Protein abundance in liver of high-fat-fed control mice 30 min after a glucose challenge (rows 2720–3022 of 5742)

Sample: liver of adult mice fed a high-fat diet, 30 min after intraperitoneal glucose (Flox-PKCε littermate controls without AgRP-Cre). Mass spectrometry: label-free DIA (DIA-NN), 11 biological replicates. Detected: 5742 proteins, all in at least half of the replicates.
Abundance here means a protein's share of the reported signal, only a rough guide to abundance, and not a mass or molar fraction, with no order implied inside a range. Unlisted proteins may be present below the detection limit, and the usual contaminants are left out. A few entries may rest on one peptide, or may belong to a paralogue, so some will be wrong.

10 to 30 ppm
Abcf2, ATP-binding cassette sub-family F member 2 [Q99LE6]
Abcf3, ATP-binding cassette sub-family F member 3 [Q8K268]
Acmsd, 2-amino-3-carboxymuconate-6-semialdehyde decarboxylase [Q8R519]
Actr1b, Beta-centractin [Q8R5C5]
Acyp2, Acylphosphatase-2 [P56375]
Ada, Adenosine deaminase [P03958]
Adam10, Disintegrin and metalloproteinase domain-containing protein 10 [O35598]
Afm, Afamin [O89020]
Ahcyl1, S-adenosylhomocysteine hydrolase-like protein 1 [Q80SW1]
Ahnak2
Akt2, RAC-beta serine/threonine-protein kinase [Q60823]
Aldoc, Fructose-bisphosphate aldolase C [P05063]
Alg2, Alpha-1,3/1,6-mannosyltransferase ALG2 [Q9DBE8]
Ap3d1, AP-3 complex subunit delta-1 [O54774]
Ap3m1, AP-3 complex subunit mu-1 [Q9JKC8]
Arglu1, Arginine and glutamate-rich protein 1 [Q3UL36]
Arhgap1, Rho GTPase-activating protein 1 [Q5FWK3]
Arih1, E3 ubiquitin-protein ligase ARIH1 [Q9Z1K5]
Atg13, Autophagy-related protein 13 [Q91YI1]
Atp6v0c, V-type proton ATPase 16 kDa proteolipid subunit c [P63082]
Atp6v1d, V-type proton ATPase subunit D [P57746]
Bin1, Myc box-dependent-interacting protein 1 [O08539]
Bles03, UPF0696 protein C11orf68 homolog [Q8VD62]
Brk1, Protein BRICK1 [Q91VR8]
Bud31, Protein BUD31 homolog [Q6PGH1]
Cab39l, Calcium-binding protein 39-like [Q9DB16]
Capg, Macrophage-capping protein [P24452]
Cask, Peripheral plasma membrane protein CASK [O70589]
Cbx1, Chromobox protein homolog 1 [P83917]
Cct8, T-complex protein 1 subunit theta [P42932]
Cd2ap, CD2-associated protein [Q9JLQ0]
Cdc123, Translation initiation factor eIF2 assembly protein [Q8CII2]
Cdc42bpb, Serine/threonine-protein kinase MRCK beta [Q7TT50]
Cdc5l, Cell division cycle 5-like protein [Q6A068]
Cdh13, Cadherin-13 [Q9WTR5]
Cdkn2aip, CDKN2A-interacting protein [Q8BI72]
Cfhr4
Ciao1, Probable cytosolic iron-sulfur protein assembly protein CIAO1 [Q99KN2]
Ciao2b, Cytosolic iron-sulfur assembly component 2B [Q9D187]
Cml5
Cnih4, Protein cornichon homolog 4 [Q9CX13]
Col4a3, Collagen alpha-3(IV) chain [Q9QZS0]
Colgalt1, Procollagen galactosyltransferase 1 [Q8K297]
Commd10, COMM domain-containing protein 10 [Q8JZY2]
Comtd1, Catechol O-methyltransferase domain-containing protein 1 [Q8BIG7]
Cox7a2l
Cpsf1, Cleavage and polyadenylation specificity factor subunit 1 [Q9EPU4]
Crlf3, Cytokine receptor-like factor 3 [Q9Z2L7]
Csnk1a1, Casein kinase I isoform alpha [Q8BK63]
Csnk2a2, Casein kinase II subunit alpha' [O54833]
Cstf2, Cleavage stimulation factor subunit 2 [Q8BIQ5]
Ctbp1, C-terminal-binding protein 1 [O88712]
Cyp20a1, Cytochrome P450 20A1 [Q8BKE6]
Dapk1, Death-associated protein kinase 1 [Q80YE7]
Dhrsx, Polyprenol dehydrogenase [Q8VBZ0]
Dmac1, Distal membrane-arm assembly complex protein 1 [Q9CQ00]
Dnajb2, DnaJ homolog subfamily B member 2 [Q9QYI5]
Dnajc7, DnaJ homolog subfamily C member 7 [Q9QYI3]
Dpt, Dermatopontin [Q9QZZ6]
Dpy19l1, Protein C-mannosyl-transferase DPY19L1 [A6X919]
Dync1li2, Cytoplasmic dynein 1 light intermediate chain 2 [Q6PDL0]
Ears2, Nondiscriminating glutamyl-tRNA synthetase EARS2, mitochondrial [Q9CXJ1]
Edc4, Enhancer of mRNA-decapping protein 4 [Q3UJB9]
Eef1b, Elongation factor 1-beta [O70251]
Eif1ax, Eukaryotic translation initiation factor 1A, X-chromosomal [Q8BMJ3]
Eif2ak2, Interferon-induced, double-stranded RNA-activated protein kinase [Q03963]
Eif2b2, Translation initiation factor eIF2B subunit beta [Q99LD9]
Eif2b3
Eif2b4, Translation initiation factor eIF2B subunit delta [Q61749]
Elovl3, Very long chain fatty acid elongase 3 [O35949]
Emd, Emerin [O08579]
Eng, Endoglin [Q63961]
Erbin, Erbin [Q80TH2]
Erc1, ELKS/Rab6-interacting/CAST family member 1 [Q99MI1]
Ergic3, Endoplasmic reticulum-Golgi intermediate compartment protein 3 [Q9CQE7]
Esrp2, Epithelial splicing regulatory protein 2 [Q8K0G8]
Esyt2, Extended synaptotagmin-2 [Q3TZZ7]
Exoc2, Exocyst complex component 2 [Q9D4H1]
Fgf1, Fibroblast growth factor 1 [P61148]
Fhip2a, FHF complex subunit HOOK interacting protein 2A [Q8CDM8]
Fhit, Bis(5'-adenosyl)-triphosphatase [O89106]
Fmo2, Dimethylaniline monooxygenase [N-oxide-forming] 2 [Q8K2I3]
Fn3k, Fructosamine-3-kinase [Q9ER35]
Fndc3a, Fibronectin type-III domain-containing protein 3A [Q8BX90]
Gabarapl1, Gamma-aminobutyric acid receptor-associated protein-like 1 [Q8R3R8]
Gba
Gbf1, Golgi-specific brefeldin A-resistance guanine nucleotide exchange factor 1 [Q6DFZ1]
Get4, Golgi to ER traffic protein 4 homolog [Q9D1H7]
Gfpt1, Glutamine--fructose-6-phosphate aminotransferase [isomerizing] 1 [P47856]
Glg1, Golgi apparatus protein 1 [Q61543]
Gls, Glutaminase kidney isoform, mitochondrial [D3Z7P3]
Gmpr2, GMP reductase 2 [Q99L27]
Gna13, Guanine nucleotide-binding protein subunit alpha-13 [P27601]
Golga2, Golgin subfamily A member 2 [Q921M4]
Golga7, Golgin subfamily A member 7 [Q91W53]
Gosr2, Golgi SNAP receptor complex member 2 [O35166]
Gpld1, Phosphatidylinositol-glycan-specific phospholipase D [O70362]
Gpr182, G-protein coupled receptor 182 [P43142]
Gprin3, G protein-regulated inducer of neurite outgrowth 3 [Q8BWS5]
Hcfc1, Host cell factor 1 [Q61191]
Hcls1, Hematopoietic lineage cell-specific protein [P49710]
Hgfac, Hepatocyte growth factor activator serine protease [Q9R098]
Hmga1, High mobility group protein HMG-I/HMG-Y [P17095]
Hnrnpdl, Heterogeneous nuclear ribonucleoprotein D-like [Q9Z130]
Hnrnpll, Heterogeneous nuclear ribonucleoprotein L-like [Q921F4]
Hook3, Protein Hook homolog 3 [Q8BUK6]
Hopx, Homeodomain-only protein [Q8R1H0]
Hs1bp3, HCLS1-binding protein 3 [Q3TC93]
Huwe1, E3 ubiquitin-protein ligase HUWE1 [Q7TMY8]
Igtp, Immunity-related GTPase family M protein 3 [Q9DCE9]
Ik, Protein Red [Q9Z1M8]
Ilf3, Interleukin enhancer-binding factor 3 [Q9Z1X4]
Itga5, Integrin alpha-5 [P11688]
Klc4, Kinesin light chain 4 [Q9DBS5]
Klkb1, Plasma kallikrein [P26262]
Kpna4, Importin subunit alpha-3 [O35343]
Krt19, Keratin, type I cytoskeletal 19 [P19001]
Lancl2, LanC-like protein 2 [Q9JJK2]
Lars2, Probable leucine--tRNA ligase, mitochondrial [Q8VDC0]
Lbr, Delta(14)-sterol reductase LBR [Q3U9G9]
Lck, Proto-oncogene tyrosine-protein kinase LCK [P06240]
Leo1, RNA polymerase-associated protein LEO1 [Q5XJE5]
Lgals3, Galectin-3 [P16110]
Lmf2, Lipase maturation factor 2 [Q8C3X8]
Lrba, Lipopolysaccharide-responsive and beige-like anchor protein [Q9ESE1]
Lrrfip2, Leucine-rich repeat flightless-interacting protein 2 [Q91WK0]
Luc7l3, Luc7-like protein 3 [Q5SUF2]
Lzic, Protein LZIC [Q8K3C3]
Man2c1, Alpha-mannosidase 2C1 [Q91W89]
Map2k3, Dual specificity mitogen-activated protein kinase kinase 3 [O09110]
Map2k4, Dual specificity mitogen-activated protein kinase kinase 4 [P47809]
Mboat7, Membrane-bound acylglycerophosphatidylinositol O-acyltransferase MBOAT7 [Q8CHK3]
Mettl27
Mob2, MOB kinase activator 2 [Q8VI63]
Mob4, MOB-like protein phocein [Q6PEB6]
Mon2, Protein MON2 homolog [Q80TL7]
Mpi, Mannose-6-phosphate isomerase [Q924M7]
Mrpl11, Large ribosomal subunit protein uL11m [Q9CQF0]
Mrpl15, Large ribosomal subunit protein uL15m [Q9CPR5]
Mrpl22, Large ribosomal subunit protein uL22m [Q8BU88]
Mrpl47, Large ribosomal subunit protein uL29m [Q8K2Y7]
Mrps15, Small ribosomal subunit protein uS15m [Q9DC71]
Msmo1, Methylsterol monooxygenase 1 [Q9CRA4]
Mtor, Serine/threonine-protein kinase mTOR [Q9JLN9]
Mvk, Mevalonate kinase [Q9R008]
Myef2, Myelin expression factor 2 [Q8C854]
Myl12a
Myl9, Myosin regulatory light polypeptide 9 [Q9CQ19]
Myo1d, Unconventional myosin-Id [Q5SYD0]
Myo1e, Unconventional myosin-Ie [E9Q634]
Nat8f1, N-acetyltransferase 8F1 [Q9JIZ0]
Ndufaf7, Protein arginine methyltransferase NDUFAF7, mitochondrial [Q9CWG8]
Ngly1, Peptide-N(4)-(N-acetyl-beta-glucosaminyl)asparagine amidase [Q9JI78]
Ngp, Neutrophilic granule protein [O08692]
Nop9, Nucleolar protein 9 [Q8BMC4]
Nt5c2, Cytosolic purine 5'-nucleotidase [Q3V1L4]
Nt5c3a, Cytosolic 5'-nucleotidase 3A [Q9D020]
Nubp1, Cytosolic Fe-S cluster assembly factor NUBP1 [Q9R060]
Numbl, Numb-like protein [O08919]
Nup62, Nuclear pore glycoprotein p62 [Q63850]
Osbpl9, Oxysterol-binding protein-related protein 9 [A2A8Z1]
Parl, Presenilin-associated rhomboid-like protein, mitochondrial [Q5XJY4]
Parp1, Poly [ADP-ribose] polymerase 1 [P11103]
Pde12, 2',5'-phosphodiesterase 12 [Q3TIU4]
Pea15, Astrocytic phosphoprotein PEA-15 [Q62048]
Pex7, Peroxisomal targeting signal 2 receptor [P97865]
Pfas, Phosphoribosylformylglycinamidine synthase [Q5SUR0]
Pgam5, Serine/threonine-protein phosphatase PGAM5, mitochondrial [Q8BX10]
Phka2, Phosphorylase b kinase regulatory subunit alpha, liver isoform [Q8BWJ3]
Phkg2, Phosphorylase b kinase gamma catalytic chain, liver/testis isoform [Q9DB30]
Pin4, Peptidyl-prolyl cis-trans isomerase NIMA-interacting 4 [Q9CWW6]
Pld4, 5'-3' exonuclease PLD4 [Q8BG07]
Plxnb2, Plexin-B2 [B2RXS4]
Pml, Protein PML [Q60953]
Pnn, Pinin [O35691]
Pomp, Proteasome maturation protein [Q9CQT5]
Ppih, Peptidyl-prolyl cis-trans isomerase H [Q9D868]
Ppil1, Peptidyl-prolyl cis-trans isomerase-like 1 [Q9D0W5]
Ppm1g, Protein phosphatase 1G [Q61074]
Ppox, Protoporphyrinogen oxidase [P51175]
Ppp2r2a, Serine/threonine-protein phosphatase 2A 55 kDa regulatory subunit B alpha isoform [Q6P1F6]
Ppp3ca, Protein phosphatase 3 catalytic subunit alpha [P63328]
Ppp4c, Serine/threonine-protein phosphatase 4 catalytic subunit [P97470]
Ppp6r1, Serine/threonine-protein phosphatase 6 regulatory subunit 1 [Q7TSI3]
Ppt2, Lysosomal thioesterase PPT2 [O35448]
Prkag1, 5'-AMP-activated protein kinase subunit gamma-1 [O54950]
Proc, Vitamin K-dependent protein C [P33587]
Prpf4b
Prpsap2, Phosphoribosyl pyrophosphate synthase-associated protein 2 [Q8R574]
Prrc2a, Protein PRRC2A [Q7TSC1]
Psip1, PC4 and SFRS1-interacting protein [Q99JF8]
Psme4, Proteasome activator complex subunit 4 [Q5SSW2]
Ptprd, Receptor-type tyrosine-protein phosphatase delta [Q64487]
Puf60, Poly(U)-binding-splicing factor PUF60 [Q3UEB3]
Pxn, Paxillin [Q8VI36]
Pygb, Glycogen phosphorylase, brain form [Q8CI94]
Rala, Ras-related protein Ral-A [P63321]
Rap2c, Ras-related protein Rap-2c [Q8BU31]
Raph1
Rcc2, Protein RCC2 [Q8BK67]
Reep5, Receptor expression-enhancing protein 5 [Q60870]
Rhog, Rho-related GTP-binding protein RhoG [P84096]
Rhot2, Mitochondrial Rho GTPase 2 [Q8JZN7]
Rnase4, Ribonuclease 4 [Q9JJH1]
Rnf213, E3 ubiquitin-protein ligase RNF213 [E9Q555]
Rnps1, RNA-binding protein with serine-rich domain 1 [Q99M28]
Rpl37, Large ribosomal subunit protein eL37 [Q9D823]
Rprd1b, Regulation of nuclear pre-mRNA domain-containing protein 1B [Q9CSU0]
Rras, Ras-related protein R-Ras [P10833]
S100a8, Protein S100-A8 [P27005]
Sae1, SUMO-activating enzyme subunit 1 [Q9R1T2]
Safb, Scaffold attachment factor B1 [D3YXK2]
Scap, Sterol regulatory element-binding protein cleavage-activating protein [Q6GQT6]
Sco2, Protein SCO2 homolog, mitochondrial [Q8VCL2]
Sdf2, Stromal cell-derived factor 2 [Q9DCT5]
Sdhaf4, Succinate dehydrogenase assembly factor 4, mitochondrial [Q8BTE0]
Septin11, Septin-11 [Q8C1B7]
Serpind1, Heparin cofactor 2 [P49182]
Serpinf1, Pigment epithelium-derived factor [P97298]
Sf3b4, Splicing factor 3B subunit 4 [Q8QZY9]
Sf3b5, Splicing factor 3B subunit 5 [Q923D4]
Sgpp1, Sphingosine-1-phosphate phosphatase 1 [Q9JI99]
Slc25a25, Mitochondrial adenyl nucleotide antiporter SLC25A25 [A2ASZ8]
Slc27a4, Long-chain fatty acid transport protein 4 [Q91VE0]
Slc35b1, Solute carrier family 35 member B1 [P97858]
Slc39a7, Zinc transporter SLC39A7 [Q31125]
Slc7a2, Cationic amino acid transporter 2 [P18581]
Slmap, Sarcolemmal membrane-associated protein [Q3URD3]
Smc1a, Structural maintenance of chromosomes protein 1A [Q9CU62]
Smdt1, Essential MCU regulator, mitochondrial [Q9DB10]
Smpdl3a, Cyclic GMP-AMP phosphodiesterase SMPDL3A [P70158]
Smu1, WD40 repeat-containing protein SMU1 [Q3UKJ7]
Snapin, SNARE-associated protein Snapin [Q9Z266]
Snrpc, U1 small nuclear ribonucleoprotein C [Q62241]
Snrpf, Small nuclear ribonucleoprotein F [P62307]
Snx1, Sorting nexin-1 [Q9WV80]
Snx27, Sorting nexin-27 [Q3UHD6]
Sod3, Extracellular superoxide dismutase [Cu-Zn] [O09164]
Spag9, C-Jun-amino-terminal kinase-interacting protein 4 [Q58A65]
Spta1, Spectrin alpha chain, erythrocytic 1 [P08032]
Sqstm1, Sequestosome-1 [Q64337]
Srxn1, Sulfiredoxin-1 [Q9D975]
Stab1, Stabilin-1 [Q8R4Y4]
Stam, Signal transducing adapter molecule 1 [P70297]
Stk24, Serine/threonine-protein kinase 24 [Q99KH8]
Stk3, Serine/threonine-protein kinase 3 [Q9JI10]
Strn, Striatin [O55106]
Sumo2, Small ubiquitin-related modifier 2 [P61957]
Syvn1, E3 ubiquitin-protein ligase synoviolin [Q9DBY1]
Tacc1, Transforming acidic coiled-coil-containing protein 1 [Q6Y685]
Tars2, Threonine--tRNA ligase, mitochondrial [Q3UQ84]
Tcerg1, Transcription elongation regulator 1 [Q8CGF7]
Tcirg1
Tdrp, Testis development-related protein [Q8C5P7]
Tgoln1, Trans-Golgi network integral membrane protein 1 [Q62313]
Thoc3, THO complex subunit 3 [Q8VE80]
Thumpd1, THUMP domain-containing protein 1 [Q99J36]
Thumpd3, tRNA (guanine(6)-N(2))-methyltransferase THUMP3 [P97770]
Thyn1, Thymocyte nuclear protein 1 [Q91YJ3]
Tial1, Nucleolysin TIAR [P70318]
Timm29, Mitochondrial import inner membrane translocase subunit Tim29 [Q8BGX2]
Timmdc1, Complex I assembly factor TIMMDC1, mitochondrial [Q8BUY5]
Tiprl, TIP41-like protein [Q8BH58]
Tmem120a, Transmembrane protein 120A [Q8C1E7]
Tmem160, Transmembrane protein 160 [Q9D938]
Tmem230, Transmembrane protein 230 [Q8CIB6]
Tmem43, Transmembrane protein 43 [Q9DBS1]
Tmtc3, Protein O-mannosyl-transferase TMTC3 [Q8BRH0]
Tmx3, Protein disulfide-isomerase TMX3 [Q8BXZ1]
Trappc8
Trio, Triple functional domain protein [Q0KL02]
Trir, Telomerase RNA component interacting RNase [Q9D735]
Ttc32, Tetratricopeptide repeat protein 32 [Q9DAC7]
Tubb6, Tubulin beta-6 chain [Q922F4]
Txlna, Alpha-taxilin [Q6PAM1]
Txndc15, Thioredoxin domain-containing protein 15 [Q6P6J9]
U2surp, U2 snRNP-associated SURP motif-containing protein [Q6NV83]
Ube2a, Ubiquitin-conjugating enzyme E2 A [Q9Z255]
Ube2l6, Ubiquitin/ISG15-conjugating enzyme E2 L6 [Q9QZU9]
Ube2z, Ubiquitin-conjugating enzyme E2 Z [Q3UE37]
Ublcp1, Ubiquitin-like domain-containing CTD phosphatase 1 [Q8BGR9]
Ubqln2, Ubiquilin-2 [Q9QZM0]
Ubqln4, Ubiquilin-4 [Q99NB8]
Ubtf, Nucleolar transcription factor 1 [P25976]
Uck1, Uridine-cytidine kinase 1 [P52623]
Ugt1a6, UDP-glucuronosyltransferase 1A6 [Q64435]
Uros, Uroporphyrinogen-III synthase [P51163]
Usp19, Ubiquitin carboxyl-terminal hydrolase 19 [Q3UJD6]
Usp4, Ubiquitin carboxyl-terminal hydrolase 4 [P35123]
Vac14, Protein VAC14 homolog [Q80WQ2]
Vamp4, Vesicle-associated membrane protein 4 [O70480]
Vmp1, Vacuole membrane protein 1 [Q99KU0]
Vnn3, Vascular non-inflammatory molecule 3 [Q9QZ25]
Vps4a, Vacuolar protein sorting-associated protein 4A [Q8VEJ9]
Vti1b, Vesicle transport through interaction with t-SNAREs homolog 1B [O88384]
Wbp11, WW domain-binding protein 11 [Q923D5]
Wdr81, WD repeat-containing protein 81 [Q5ND34]
Xpo7, Exportin-7 [Q9EPK7]
Xrcc6, X-ray repair cross-complementing protein 6 [P23475]
Xrn2, 5'-3' exoribonuclease 2 [Q9DBR1]
Ylpm1, YLP motif-containing protein 1 [Q9R0I7]
Zc3h18, Zinc finger CCCH domain-containing protein 18 [Q0P678]
Zfand6, AN1-type zinc finger protein 6 [Q9DCH6]